## Adenylate cyclase type 3 (Adcy3) in Mus musculus

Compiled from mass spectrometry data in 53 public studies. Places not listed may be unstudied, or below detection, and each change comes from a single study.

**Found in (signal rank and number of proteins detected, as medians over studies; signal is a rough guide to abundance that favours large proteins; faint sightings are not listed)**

striatum	rank 2800 of 7800 (3 studies, 2500 to 3900)
hippocampal neurons	rank 2700 of 7300 (2 studies, 2200 to 3200)
thalamus	rank 3300 of 8800 (1 study)
cerebral cortex	rank 3000 of 7100 (4 studies, 2600 to 3600)
hippocampus	rank 3200 of 6700 (12 studies, middle half 2600 to 4100)
cultured hippocampal neurons	rank 2700 of 4400 (1 study)
brown adipose tissue	rank 3000 of 5300 (3 studies, 2600 to 3600)
brain	rank 4000 of 7100 (12 studies, middle half 3700 to 4600)
cortical neurons	rank 4200 of 7700 (2 studies, 3600 to 4800)
mast cells	rank 3900 of 6600 (1 study)
liver	rank 4300 of 7400 (2 studies, 2300 to 6400)
prefrontal cortex	rank 4000 of 6300 (2 studies, 3900 to 4200)
B16-F10 cells	rank 4400 of 7400 (1 study)
thoracic aorta	rank 4600 of 7900 (1 study)
cortex	rank 4300 of 6700 (1 study)
primary neurons	rank 5200 of 9200 (1 study)
hypothalamus	rank 4500 of 6700 (2 studies, 4400 to 4700)
subcutaneous adipose tissue	rank 5200 of 8700 (1 study)
CD8+ T cells	rank 5000 of 7700 (1 study)
visceral adipose tissue	rank 5400 of 8700 (1 study)
ML-1 cells	rank 4800 of 7000 (1 study)
fibroblasts	rank 5200 of 7900 (1 study)
kidney	rank 7000 of 11000 (1 study)

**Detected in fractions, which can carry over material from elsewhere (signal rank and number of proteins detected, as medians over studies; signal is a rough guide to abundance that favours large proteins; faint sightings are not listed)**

brain, membranes	rank 1000 of 3900 (1 study)

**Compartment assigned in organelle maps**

plasma membrane	E14TG2a cells

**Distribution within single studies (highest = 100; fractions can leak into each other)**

hippocampus 100, cerebral cortex 96, cerebellum 47
brain 100, liver 34, kidney 26
hippocampus 100, frontal cortex 91, tectum 88, olfactory bulb 84, down to cerebellum 34
fractions of 4T1 cells: small extracellular vesicles 100, large extracellular vesicles 48, blebbisomes 40, motile vesicles 24, down to 2800 g pellet 21

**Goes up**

mouse embryonic fibroblasts and early iPSC colonies during reprogramming with Yamanaka factors; CYLD-deficient vs wild-type, day 4 of reprogramming: 1.7× (n=3)
mouse embryonic fibroblasts and early iPSC colonies during reprogramming with Yamanaka factors; day 3 vs day 0 of reprogramming, CYLD-deficient: 1.5× (n=3)
cultured primary mouse mast cells; IgE and IL-4 vs untreated: 1.6× (n=4)
cultured primary mouse mast cells; IL-4 and IL-33 vs untreated: 2× (n=4)

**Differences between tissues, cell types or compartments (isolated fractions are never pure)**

extracellular vesicles from mouse 4T1 breast cancer cells; MoVes vs small EVs: 2.9× lower (n=3)
Mus musculus; cerebellum vs frontal cortex: 2.5× lower (n=8)
Mus musculus; kidney vs brain: 4× lower (n=2)
Mus musculus; liver vs brain: 3× lower (n=2)